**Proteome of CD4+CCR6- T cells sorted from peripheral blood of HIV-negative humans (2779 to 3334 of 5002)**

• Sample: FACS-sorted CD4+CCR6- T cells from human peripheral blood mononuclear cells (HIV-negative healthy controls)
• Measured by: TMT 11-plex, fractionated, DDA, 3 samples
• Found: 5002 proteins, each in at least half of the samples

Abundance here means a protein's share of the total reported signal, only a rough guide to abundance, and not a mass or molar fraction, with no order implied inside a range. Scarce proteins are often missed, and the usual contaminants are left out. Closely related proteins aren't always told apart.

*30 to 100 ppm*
• AAAS
• AP1G2
• APOL2
• ARFIP1
• ARG1
• ARL2
• ASL
• ATP1B1
• B3GAT3
• BDH1
• BRD2
• C1D
• CASP7
• CCDC124
• CREB1
• CTPS1
• CTSG
• CYBA
• DDRGK1
• DEFA1
• DENND10
• ELP2
• ENPP4
• EXOSC1
• GCLM
• GGPS1
• GHITM
• GMEB1
• GOLGB1
• GRWD1
• HECTD3
• HLA-DPA1
• ISCA2
• LARP7
• LRCH3
• MAN1A1
• MAVS
• MDC1
• MRC2
• MT1M
• MTOR
• NBAS
• NCLN
• NOL11
• NRDC
• NUDCD3
• NUP85
• PLCL2
• POLE3
• PRPF39
• RAB27B
• RBM6
• RMDN3
• RNASEH2C
• RSF1
• SAMD9L
• SELL
• SHFL
• TBC1D2B
• TBCD
• TECPR1
• TF
• TRIP4
• TRMT6
• UBXN6
• VPS33A
• VPS45
• WDR12
• WDR46
• ZNF384

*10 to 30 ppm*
• AAMP
• ABCB7
• ABCD3
• ABHD12
• ABHD16A
• ACOT13
• ACSL3
• ACSL4
• ACTBL2
• ACTR1B
• ADARB1
• ADI1
• ADO
• ADPGK
• AGPAT5
• AKAP17A
• AKAP8L
• AKT2
• ALDH1A1
• ALDH1L1
• ALDH2
• ALG1
• ALG2
• ANGPTL3
• ANK3
• ANO6
• APOO
• ARAF
• ARID1B
• ARID2
• ARID4A
• ARL1
• ARL3
• ARL8A
• ARMC1
• ARMC10
• ASAP2
• ASDURF
• ATG12
• AUH
• BAG2
• BAG5
• BCL9L
• BCR
• BLOC1S3
• BMI1
• BORCS5
• BPGM
• BRPF1
• BTN3A3
• C1orf174
• C2CD5
• C8B
• CA5B
• CAAP1
• CAPN7
• CARD8
• CARHSP1
• CCDC47
• CCDC90B
• CCM2
• CD55
• CD81
• CDH11
• CDH2
• CDK5
• CDK6
• CELF1
• CENPC
• CEP135
• CFDP1
• CHID1
• CHST3
• CHUK
• CILP2
• CLASP2
• CLN5
• CLPB
• CLPTM1L
• CLPX
• CMC2
• CNOT7
• CNOT9
• CNPY4
• COA3
• COG6
• COL11A1
• COL12A1
• COL18A1
• COL9A1
• COMMD10
• COMMD2
• COMMD6
• COQ5
• COQ8A
• CORO1B
• COX20
• CRBN
• CROCC
• CROCC2
• CST3
• CTSW
• CXorf38
• CYB5A
• CYFIP1
• DCAF13
• DCAF8
• DCTPP1
• DDX3Y
• DDX50
• DDX56
• DES
• DHX16
• DNAJA3
• DNLZ
• DRAP1
• DTNBP1
• DUSP12
• DUSP23
• DYNC1LI2
• DYNLT3
• EFL1
• EIF2B2
• EIF2B4
• EIF2B5
• EIF2D
• EIPR1
• ENGASE
• ERCC5
• ERGIC3
• ERLIN2
• EXOC2
• EXOC3
• EXOC5
• EXOSC2
• EXOSC6
• EXOSC9
• F11R
• FAM136A
• FAP
• FBP2
• FCER1G
• FCSK
• FGL2
• FHIP2A
• FIBP
• FUCA1
• GADD45GIP1
• GALNT7
• GCC2
• GET4
• GIGYF2
• GM2A
• GNAO1
• GNLY
• GP1BB
• GP9
• GPATCH8
• GPSM3
• GTF3C2
• GTF3C5
• H6PD
• HBS1L
• HDDC2
• HDX
• HIP1R
• HIRIP3
• HLA-DPB1
• HSPG2
• HTATIP2
• ICAM1
• IDS
• IFIT3
• IGF1
• IGFBP5
• IGHA1
• INF2
• INPPL1
• INTS1
• INTS3
• IPO4
• IRF2BPL
• ISCU
• ISG20L2
• ISYNA1
• ITGB7
• ITIH3
• ITPKB
• ITPR2
• JAK3
• KAT7
• KAT8
• KDM3B
• KRAS
• KYAT1
• LAMTOR3
• LBH
• LCLAT1
• LEF1
• LEMD3
• LEO1
• LGALSL
• LNPK
• LSM1
• LSM14B
• LY9
• LYN
• LYRM4
• MAGED2
• MAP3K5
• MARCKS
• MARK2
• MASP1
• MBNL1
• MCEE
• MCM4
• MCM5
• MCM7
• MED20
• MEN1
• MEPCE
• METTL18
• METTL26
• MGAT1
• MIA3
• MICU1
• MLYCD
• MMAB
• MMS19
• MOV10
• MPG
• MPHOSPH10
• MPST
• MRPL13
• MRPL16
• MRPL2
• MRPL22
• MRPL4
• MRPL41
• MRPL43
• MRPL46
• MRPL50
• MRPL53
• MRPL9
• MRPS17
• MRPS18A
• MRPS23
• MRPS28
• MRPS34
• MRPS5
• MRPS9
• MRRF
• MTIF2
• MTMR6
• MTX1
• MYH11
• MYL9
• MYLK
• MYO18B
• NADK2
• NARS2
• NENF
• NEO1
• NFATC1
• NHEJ1
• NID1
• NIP7
• NOP14
• NPEPL1
• NR2C2
• NRAS
• NRM
• NRP1
• NUDT16L1
• NUDT19
• NUDT2
• NUDT3
• NUP58
• OASL
• OLFML3
• OTULINL
• OVCA2
• OXSM
• PAAF1
• PARN
• PARP12
• PARVG
• PATL1
• PCBP3
• PCDH12
• PCF11
• PCIF1
• PCNT
• PCYT2
• PDCL3
• PDHX
• PDIA5
• PDK1
• PECR
• PHF10
• PIK3C3
• PITPNC1
• PITPNM1
• PLBD2
• PLEKHA1
• PLEKHF1
• PNPLA6
• POFUT1
• POGLUT3
• POLDIP2
• POLR2J
• POM121C
• POU2F1
• PPAT
• PPIP5K2
• PPP1R10
• PPP1R12C
• PPP2R5C
• PPP3CB
• PPP4R1
• PPP6R2
• PRMT2
• PSAT1
• PSTPIP2
• PTDSS1
• PTGR3
• PTRHD1
• PUM3
• QNG1
• QSOX1
• RAB29
• RABGAP1
• RABGEF1
• RABL3
• RALBP1
• RAPGEF6
• RASSF5
• RBBP6
• RBM34
• RBM5
• RBX1
• RCL1
• RDX
• REPS1
• RFX1
• RFX5
• RHOT1
• RHOT2
• RING1
• RIOX2
• RNASEH2B
• RNF114
• RNGTT
• RP2
• RPL7L1
• RPP30
• RPS27L
• RRAGC
• RRAS2
• RRP7A
• RSBN1
• RSBN1L
• SAR1B
• SCAF1
• SCO1
• SCRIB
• SCRN2
• SEC24A
• SELPLG
• SETD1A
• SGTB
• SIGIRR
• SIRT5
• SLAIN2
• SMC6
• SMN1
• SMYD5
• SNRNP27
• SNX18
• SNX9
• SORBS3
• SP1
• SPART
• SPRYD4
• SPTBN5
• SREK1
• SRSF2
• SSU72
• STK17B
• STRN4
• STX5
• STX7
• STX8
• SULT1A1
• SULT1B1
• SUPT4H1
• SYF2
• SYNRG
• SYPL1
• SZRD1
• TAF10
• TASOR
• TATDN1
• TBC1D1
• TBC1D17
• TBCC
• TBL2
• TBP
• TBXAS1
• TCAF2
• TCEAL3
• TCF7
• TDP1
• TEX10
• TFCP2
• TGFBR3
• TGFBRAP1
• THEM6
• TIAM1
• TIMP2
• TM9SF2
• TMEM11
• TMEM63A
• TMT1A
• TMX2
• TNIP1
• TOMM22
• TOMM40
• TOMM5
• TOR1A
• TOX4
• TPK1
• TRAC
• TRAF1
• TRAPPC1
• TREML1
• TRIM26
• TRIM38
• TRIM56
• TRMT112
• TSFM
• TUBA1C
• TUBG1
• TUBGCP3
• TUT7
• TXLNG
• TXN2
• TXNL4A
• UBE2D1
• UBE2R2
• UBE3C
• UBQLN1
• UBQLN2
• UBR5
• UBR7
• UBXN4
• UGDH
• UIMC1
• UNK
• UQCRH
• UROD
• USP11
• USP4
• UTP11
• UTP18
• UTP4
• VAC14
• VKORC1
• VPS26C
• VPS33B
• VPS37B
• VPS52
• VSIR
• VWF
• WASHC2A
• WDR74
• WDR77
• WIPI2
• WRNIP1
• XPOT
• YIPF5
• ZBTB7B
• ZC3HC1
• ZNF276
• ZNF787
• ZPR1